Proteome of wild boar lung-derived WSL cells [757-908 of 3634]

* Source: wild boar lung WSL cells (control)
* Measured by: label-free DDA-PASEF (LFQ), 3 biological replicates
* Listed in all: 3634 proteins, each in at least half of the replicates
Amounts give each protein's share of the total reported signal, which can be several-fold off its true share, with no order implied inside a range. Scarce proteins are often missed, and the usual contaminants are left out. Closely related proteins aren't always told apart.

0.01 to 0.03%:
Gene or accession	Protein name
ACADL	Long-chain specific acyl-CoA dehydrogenase, mitochondrial
CSNK2B	Casein kinase II subunit beta
ENSSSCP00000000036	ENSSSCG00000000034 tubulin tyrosine ligase like 12 - VGNC Symbol VGNC:94568
ENSSSCP00000000101	ENSSSCG00000000097 of 1 Hsap:translocase of outer mitochondrial membrane 22 - HGNC:18002
ENSSSCP00000000419	ENSSSCG00000000394 canopy FGF signaling regulator 2 - NCBI gene (formerly Entrezgene) 100151912
ENSSSCP00000003151	ENSSSCG00000002926 tubulin folding cofactor B - VGNC Symbol VGNC:98361
ENSSSCP00000003724	ENSSSCG00000003433 procollagen-lysine 2-oxoglutarate 5-dioxygenase 1 - VGNC Symbol VGNC:91566
ENSSSCP00000005241	ENSSSCG00000004870 carnosine dipeptidase 2 - VGNC Symbol VGNC:86812
ENSSSCP00000005280	ENSSSCG00000004908 lectin mannose binding 1 - VGNC Symbol VGNC:89748
ENSSSCP00000005597	ENSSSCG00000005207 endoplasmic reticulum metallopeptidase 1 - VGNC Symbol VGNC:87777
ENSSSCP00000006686	ENSSSCG00000006273 minichromosome maintenance complex component 4 - VGNC Symbol VGNC:90075
ENSSSCP00000007290	ENSSSCG00000006835 seryl-tRNA synthetase 1 - VGNC Symbol VGNC:98300
ENSSSCP00000007303	ENSSSCG00000006848 solute carrier family 25 member 24 - VGNC Symbol VGNC:93001
ENSSSCP00000007637	ENSSSCG00000027676 NOP56 ribonucleoprotein - VGNC Symbol VGNC:95703
ENSSSCP00000007723	ENSSSCG00000007253 microtubule associated protein RP/EB family member 1 - VGNC Symbol VGNC:96410
ENSSSCP00000008069	ENSSSCG00000007556 proteasome assembly chaperone 3 - VGNC Symbol VGNC:91929
ENSSSCP00000009470	ENSSSCG00000008878 peptidylprolyl isomerase D - VGNC Symbol VGNC:98212
ENSSSCP00000012248	ENSSSCG00000011494 proteasome 26S subunit non-ATPase 6 - VGNC Symbol VGNC:91924
ENSSSCP00000013083	ENSSSCG00000012294 proteolipid protein 2 - NCBI gene (formerly Entrezgene) 100512511
ENSSSCP00000013668	ENSSSCG00000012857 cysteinyl-tRNA synthetase 1 - VGNC Symbol VGNC:86196
ENSSSCP00000013776	ENSSSCG00000012957 splicing factor 3b subunit 2 - VGNC Symbol VGNC:92771
ENSSSCP00000013892	ENSSSCG00000013062 metastasis associated 1 family member 2 - VGNC Symbol VGNC:90435
ENSSSCP00000014135	ENSSSCG00000013302 catalase - VGNC Symbol VGNC:86208
ENSSSCP00000014392	ENSSSCG00000013545 tubulin beta 4A class IVa - VGNC Symbol VGNC:94579
ENSSSCP00000014484	ENSSSCG00000013630 dynamin 2 - VGNC Symbol VGNC:87381
ENSSSCP00000014993	ENSSSCG00000014100 tubulin folding cofactor A - VGNC Symbol VGNC:93783
ENSSSCP00000015965	ENSSSCG00000015040 6-pyruvoyltetrahydropterin synthase - HGNC:9689
ENSSSCP00000016263	ENSSSCG00000015336 solute carrier family 25 member 13 - VGNC Symbol VGNC:92992
ENSSSCP00000016354	ENSSSCG00000015424 proteasome 26S subunit ATPase 2 - VGNC Symbol VGNC:91913
ENSSSCP00000016496	ENSSSCG00000015560 actin related protein 2/3 complex subunit 5 - VGNC Symbol VGNC:85539
ENSSSCP00000017443	ENSSSCG00000016461 zyxin - VGNC Symbol VGNC:95346
ENSSSCP00000018229	ENSSSCG00000017206 growth factor receptor bound protein 2 - VGNC Symbol VGNC:88663
ENSSSCP00000018458	ENSSSCG00000017419 DnaJ heat shock protein family (Hsp40) member C7 - VGNC Symbol VGNC:98987
ENSSSCP00000019428	ENSSSCG00000021591 RNA binding motif protein 3 - NCBI gene (formerly Entrezgene) 100627807
ENSSSCP00000019782	ENSSSCG00000026617 eukaryotic translation initiation factor 2 subunit beta - VGNC Symbol VGNC:96265
ENSSSCP00000021697	ENSSSCG00000023318 methionyl-tRNA synthetase 1 - VGNC Symbol VGNC:90028
ENSSSCP00000022052	ENSSSCG00000020926 succinate dehydrogenase complex iron sulfur subunit B - VGNC Symbol VGNC:92659
ENSSSCP00000022054	ENSSSCG00000030328 NADH:ubiquinone oxidoreductase subunit B10 - VGNC Symbol VGNC:90644
ENSSSCP00000023570	ENSSSCG00000007355 DNA topoisomerase I - HGNC:11986
ENSSSCP00000023758	ENSSSCG00000028509 RNA binding motif protein 8A - VGNC Symbol VGNC:92162
ENSSSCP00000024328	ENSSSCG00000022300 methionine adenosyltransferase 2A - VGNC Symbol VGNC:90039
ENSSSCP00000024401	ENSSSCG00000021739 hydroxysteroid 17-beta dehydrogenase 12 - VGNC Symbol VGNC:88986
ENSSSCP00000024438	ENSSSCG00000003199 adaptor related protein complex 2 subunit alpha 1 - VGNC Symbol VGNC:85383
ENSSSCP00000025588	ENSSSCG00000024752 aldehyde dehydrogenase 4 family member A1 - VGNC Symbol VGNC:85240
ENSSSCP00000026583	ENSSSCG00000021217 FKBP prolyl isomerase 3 - VGNC Symbol VGNC:88146
ENSSSCP00000026961	ENSSSCG00000029005 karyopherin subunit alpha 2 - VGNC Symbol VGNC:89561
ENSSSCP00000027866	ENSSSCG00000023354 acyl-CoA dehydrogenase family member 9 - VGNC Symbol VGNC:97861
ENSSSCP00000029439	ENSSSCG00000012772 B cell receptor associated protein 31 - VGNC Symbol VGNC:85769
ENSSSCP00000029637	ENSSSCG00000012327 hydroxysteroid 17-beta dehydrogenase 10 - VGNC Symbol VGNC:98038
ENSSSCP00000032237	ENSSSCG00000009569 paraspeckle component 1 - VGNC Symbol VGNC:91930
ENSSSCP00000032416	ENSSSCG00000046387 proteasome 26S subunit non-ATPase 2 - NCBI gene (formerly Entrezgene) 100627568
ENSSSCP00000034559	ENSSSCG00000013087 triokinase and FMN cyclase - VGNC Symbol VGNC:100872
ENSSSCP00000035235	ENSSSCG00000013232 of 1 Hsap:mitochondrial carrier 2 - HGNC:17587
ENSSSCP00000035385	ENSSSCG00000026571 RAB8B member RAS onco family - VGNC Symbol VGNC:98276
ENSSSCP00000035492	ENSSSCG00000016743 oxoglutarate dehydrogenase - VGNC Symbol VGNC:98168
ENSSSCP00000035585	ENSSSCG00000012848 EPS8 like 2 - VGNC Symbol VGNC:87751
ENSSSCP00000037259	ENSSSCG00000040706 drebrin 1 - VGNC Symbol VGNC:87164
ENSSSCP00000037414	ENSSSCG00000003152 RuvB like AAA ATPase 2 - VGNC Symbol VGNC:92522
ENSSSCP00000038686	ENSSSCG00000029256 aldo-keto reductase family 1 member A1 - VGNC Symbol VGNC:85229
ENSSSCP00000039055	ENSSSCG00000011237 programmed cell death 6 interacting protein - HGNC:8766
ENSSSCP00000039081	ENSSSCG00000017346 elongation factor Tu GTP binding domain containing 2 - VGNC Symbol VGNC:87582
ENSSSCP00000039171	ENSSSCG00000040608 aldo-keto reductase family 1 member B - NCBI gene (formerly Entrezgene) 396816
ENSSSCP00000040449	ENSSSCG00000005373 N-acetylneuraminate synthase - NCBI gene (formerly Entrezgene) 100155883
ENSSSCP00000040903	ENSSSCG00000010795 NADH:ubiquinone oxidoreductase subunit AB1 - NCBI gene (formerly Entrezgene) 100312976
ENSSSCP00000041740	ENSSSCG00000027686 YTH N6-methyladenosine RNA binding protein 2 - VGNC Symbol VGNC:95043
ENSSSCP00000041757	ENSSSCG00000025830 nucleoporin 93 - VGNC Symbol VGNC:90987
ENSSSCP00000042013	ENSSSCG00000016721 drebrin like - VGNC Symbol VGNC:87166
ENSSSCP00000042077	ENSSSCG00000017239 ribosomal protein L38 - VGNC Symbol VGNC:99036
ENSSSCP00000042114	ENSSSCG00000035669 of 1 Hsap:AHNAK nucleoprotein 2 - HGNC:20125
ENSSSCP00000042250	ENSSSCG00000011363 protein kinase cAMP-dependent type II regulatory subunit alpha - VGNC Symbol VGNC:91804
ENSSSCP00000042994	ENSSSCG00000040857 small nuclear ribonucleoprotein polypeptides B and B1 - HGNC:11153
ENSSSCP00000043289	ENSSSCG00000013856 adaptor related protein complex 1 subunit mu 1 - VGNC Symbol VGNC:85380
ENSSSCP00000044888	ENSSSCG00000024027 platelet activating factor acetylhydrolase 1b catalytic subunit 2 - VGNC Symbol VGNC:91151
ENSSSCP00000046470	ENSSSCG00000014899 prolylcarboxypeptidase - VGNC Symbol VGNC:91771
ENSSSCP00000047058	ENSSSCG00000004679 sorbitol dehydrogenase - VGNC Symbol VGNC:93342
ENSSSCP00000047451	ENSSSCG00000000364 SAP domain containing ribonucleoprotein - VGNC Symbol VGNC:99729
ENSSSCP00000047966	ENSSSCG00000007097 SEC23 homolog B COPII coat complex component - VGNC Symbol VGNC:95490
ENSSSCP00000048025	ENSSSCG00000030388 uridine phosphorylase 1 - VGNC Symbol VGNC:94725
ENSSSCP00000049341	ENSSSCG00000015729 translin - VGNC Symbol VGNC:95556
ENSSSCP00000049531	ENSSSCG00000031918 cytochrome c1 - VGNC Symbol VGNC:87126
ENSSSCP00000049666	ENSSSCG00000033337 Rho GDP dissociation inhibitor beta - VGNC Symbol VGNC:85484
ENSSSCP00000049989	ENSSSCG00000036712 TPD52 like 2 - VGNC Symbol VGNC:95554
ENSSSCP00000051449	ENSSSCG00000031380 MARCKS like 1 - VGNC Symbol VGNC:98498
ENSSSCP00000052552	ENSSSCG00000010250 VPS26 retromer complex component A - VGNC Symbol VGNC:94844
ENSSSCP00000052606	ENSSSCG00000032595 RAP1B member of RAS oncogene family - HGNC:9857
ENSSSCP00000052683	ENSSSCG00000022176 of 1 Hsap:parathymosin - HGNC:9629
ENSSSCP00000053106	ENSSSCG00000013627 protein kinase C substrate 80K-H - VGNC Symbol VGNC:91810
ENSSSCP00000054899	ENSSSCG00000016173 5-aminoimidazole-4-carboxamide ribonucleotide formyltransferase/IMP cyclohydrolase - VGNC Symbol VGNC:96449
ENSSSCP00000056222	ENSSSCG00000014071 basic transcription factor 3 - VGNC Symbol VGNC:99597
ENSSSCP00000056252	ENSSSCG00000035639 telomere repeat binding bouquet formation protein 1 - HGNC:26675
ENSSSCP00000057092	ENSSSCG00000031769 cortactin - VGNC Symbol VGNC:87081
ENSSSCP00000057372	ENSSSCG00000020706 of 1 Hsap:carbonyl reductase 1 - HGNC:1548
ENSSSCP00000057925	ENSSSCG00000016872 3-hydroxy-3-methylglutaryl-CoA synthase 1 - VGNC Symbol VGNC:88907
ENSSSCP00000058197	ENSSSCG00000033450 PDGFA associated protein 1 - VGNC Symbol VGNC:91239
ENSSSCP00000059154	ENSSSCG00000037803 myristoylated alanine rich protein kinase C substrate - VGNC Symbol VGNC:90024
ENSSSCP00000059165	ENSSSCG00000037509 eukaryotic translation initiation factor 1A Y-linked - NCBI gene (formerly Entrezgene) 100625415
ENSSSCP00000059316	ENSSSCG00000017712 adaptor related protein complex 2 subunit beta 1 - VGNC Symbol VGNC:85385
ENSSSCP00000059451	ENSSSCG00000040060 apurinic/apyrimidinic endodeoxyribonuclease 1 - NCBI gene (formerly Entrezgene) 100154728
ENSSSCP00000060127	ENSSSCG00000000038 cytochrome b5 reductase 3 - VGNC Symbol VGNC:103227
ENSSSCP00000060242	ENSSSCG00000012459 apolipoprotein O like - HGNC:24009
ENSSSCP00000060695	ENSSSCG00000008971 USO1 vesicle transport factor - VGNC Symbol VGNC:94741
ENSSSCP00000060970	ENSSSCG00000035762 of 1 Hsap:CDGSH iron sulfur domain 1 - HGNC:30880
ENSSSCP00000061164	ENSSSCG00000013054 atlastin GTPase 3 - VGNC Symbol VGNC:85629
ENSSSCP00000061188	ENSSSCG00000017104 NOP2/Sun RNA methyltransferase 2 - VGNC Symbol VGNC:90914
ENSSSCP00000061526	ENSSSCG00000023984 ribosomal L1 domain containing 1 - VGNC Symbol VGNC:92477
ENSSSCP00000061533	ENSSSCG00000010116 solute carrier family 25 member 1 - VGNC Symbol VGNC:92990
ENSSSCP00000061840	ENSSSCG00000016756 biliverdin reductase A - VGNC Symbol VGNC:85833
ENSSSCP00000061853	ENSSSCG00000000290 COPI coat complex subunit zeta 1 - VGNC Symbol VGNC:86903
ENSSSCP00000062156	ENSSSCG00000015943 golgi reassembly stacking protein 2 - VGNC Symbol VGNC:95851
ENSSSCP00000062320	ENSSSCG00000015298 sorcin - VGNC Symbol VGNC:93457
ENSSSCP00000062444	ENSSSCG00000027907 basigin - VGNC Symbol VGNC:99594
ENSSSCP00000062699	ENSSSCG00000009185 alcohol dehydrogenase 5 (class III) chi polypeptide - NCBI gene (formerly Entrezgene) 100513555
ENSSSCP00000063599	ENSSSCG00000029538 protein phosphatase 2 scaffold subunit Abeta - VGNC Symbol VGNC:91747
ENSSSCP00000063608	ENSSSCG00000039137 SWI/SNF related matrix associated actin dependent regulator of chromatin subfamily e member 1 - VGNC Symbol VGNC:93235
ENSSSCP00000063888	ENSSSCG00000001849 alanyl aminopeptidase membrane - VGNC Symbol VGNC:85362
ENSSSCP00000064190	ENSSSCG00000009823 VPS29 retromer complex component - VGNC Symbol VGNC:94847
ENSSSCP00000064345	ENSSSCG00000030289 protein tyrosine phosphatase non-receptor type 11 - VGNC Symbol VGNC:91972
ENSSSCP00000064457	ENSSSCG00000000843 thioredoxin reductase 1 - NCBI gene (formerly Entrezgene) 396681
ENSSSCP00000064474	ENSSSCG00000003339 integrator complex subunit 11 - VGNC Symbol VGNC:89159
ENSSSCP00000064703	ENSSSCG00000022559 ubiquitin specific peptidase 14 - VGNC Symbol VGNC:94747
ENSSSCP00000064837	ENSSSCG00000005366 nuclear cap binding protein subunit 1 - VGNC Symbol VGNC:90603
ENSSSCP00000064991	ENSSSCG00000021410 serine/threonine kinase receptor associated protein - HGNC:30796
ENSSSCP00000065141	ENSSSCG00000009466 ubiquitin C-terminal hydrolase L3 - VGNC Symbol VGNC:98398
ENSSSCP00000065499	ENSSSCG00000002004 proteasome activator subunit 2 - NCBI gene (formerly Entrezgene) 397522
ENSSSCP00000065643	ENSSSCG00000024564 inner membrane mitochondrial protein - VGNC Symbol VGNC:89124
ENSSSCP00000065735	ENSSSCG00000038646 ENAH actin regulator - HGNC:18271
ENSSSCP00000065998	ENSSSCG00000000743 FKBP prolyl isomerase 4 - VGNC Symbol VGNC:88147
ENSSSCP00000066036	ENSSSCG00000022225 NOP58 ribonucleoprotein - VGNC Symbol VGNC:96232
ENSSSCP00000066733	ENSSSCG00000006480 NAD(P)HX epimerase - VGNC Symbol VGNC:98824
ENSSSCP00000067180	ENSSSCG00000002135 purine nucleoside phosphorylase - VGNC Symbol VGNC:91605
ENSSSCP00000067322	ENSSSCG00000013427 cold inducible RNA binding protein - NCBI gene (formerly Entrezgene) 100522851
ENSSSCP00000068460	ENSSSCG00000028655 RAB18 member RAS onco family - VGNC Symbol VGNC:98241
ENSSSCP00000068686	ENSSSCG00000021821 myosin IC - VGNC Symbol VGNC:90526
ENSSSCP00000070377	ENSSSCG00000017917 misshapen like kinase 1 - VGNC Symbol VGNC:98128
ENSSSCP00000070469	ENSSSCG00000037142 of 2 Hsap:cysteine rich protein 1 - HGNC:2360
ENSSSCP00000071935	ENSSSCG00000022190 ubiquitin conjugating enzyme E2 V2 - VGNC Symbol VGNC:98394
ENSSSCP00000072235	ENSSSCG00000030420 golgi glycoprotein 1 - VGNC Symbol VGNC:88481
ENSSSCP00000072646	ENSSSCG00000028855 guanine monophosphate synthase - VGNC Symbol VGNC:88516
ENSSSCP00000072832	ENSSSCG00000014411 leucyl-tRNA synthetase 1 - VGNC Symbol VGNC:89643
ENSSSCP00000073806	ENSSSCG00000009914 of 1 Hsap:calcium binding protein 1 - HGNC:1384
ETFB	Electron transfer flavoprotein subunit beta
GLRX	Glutaredoxin-1
IFI30	Gamma-interferon-inducible-lysosomal thiol reductase
MT-ATP8	ATP synthase F(0) complex subunit 8
PGRMC1	Membrane-associated progesterone receptor component 1
PPP1CB	Serine/threonine-protein phosphatase PP1-beta catalytic subunit
PPP2R2A	Serine/threonine-protein phosphatase 2A 55 kDa regulatory subunit B alpha isoform
SAR1A	Small COPII coat GTPase SAR1A
SFXN1	Sideroflexin-1
SPP1	Osteopontin
SUMO1	Small ubiquitin-related modifier 1
TFAM	Transcription factor A, mitochondrial